## ANLN (Anillin actin binding protein) in Chlorocebus sabaeus [A0A0D9RR91]

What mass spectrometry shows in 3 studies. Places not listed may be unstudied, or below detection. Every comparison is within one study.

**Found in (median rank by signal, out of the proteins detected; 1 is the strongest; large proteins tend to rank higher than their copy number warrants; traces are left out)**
- Vero E6 cells (Chlorocebus sabaeus with Severe acute respiratory syndrome coronavirus 2) [rank 920 of 5200 (2 studies, 170 to 1700)]
- COS-7 cells [rank 2400 of 7900 (1 study)]

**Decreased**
- SARS-CoV-2 infection (24 h) vs mock — Vero E6 African green monkey kidney cells — 1.3x (n=3)